# Glycine max Cytochrome c oxidase subunit 2, mitochondrial (COX2)

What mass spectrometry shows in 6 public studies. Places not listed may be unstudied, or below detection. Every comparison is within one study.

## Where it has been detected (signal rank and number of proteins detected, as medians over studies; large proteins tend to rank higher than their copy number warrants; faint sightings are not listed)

- root	rank 810 of 5500 (1 study)
- leaf	rank 1200 of 4500 (2 studies, 670 to 1800)
- radicle	rank 1100 of 3100 (1 study)
- alternative protein food	rank 1400 of 4300 (1 study)
- miso (microbial community with Glycine max)	rank 800 of 1200 (1 study)